## nagA N-acetylglucosamine-6-phosphate deacetylase, Yersinia pestis

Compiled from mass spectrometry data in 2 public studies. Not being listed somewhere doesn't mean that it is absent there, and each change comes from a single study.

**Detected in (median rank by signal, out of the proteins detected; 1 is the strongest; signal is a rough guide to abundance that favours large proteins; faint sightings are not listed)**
* cultured cells  rank 690 of 1600 (1 study)

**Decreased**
* hdfR deletion vs wild type, grown at 21 °C — Yersinia pestis KIM10+ grown in LB broth at 21 °C to mid-exponential phase — 1.5x (n=5)
* hdfR deletion vs wild type, grown at 37 °C — Yersinia pestis KIM10+ grown in LB broth at 37 °C to mid-exponential phase — 1.6x (n=5)